Title: Uncharacterized protein (M0XJL4), Hordeum vulgare

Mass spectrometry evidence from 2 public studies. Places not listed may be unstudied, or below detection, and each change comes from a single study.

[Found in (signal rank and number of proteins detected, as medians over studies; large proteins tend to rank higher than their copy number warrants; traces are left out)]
  root	rank 36 of 1900 (1 study)
  shoot	rank 42 of 1800 (1 study)
  root tip	rank 350 of 3900 (1 study)

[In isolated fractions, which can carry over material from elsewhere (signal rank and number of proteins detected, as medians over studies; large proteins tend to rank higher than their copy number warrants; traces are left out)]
  root tip, chromosome-depleted fraction	rank 740 of 4200 (1 study)
  root tip, chromosomes	rank 980 of 3400 (1 study)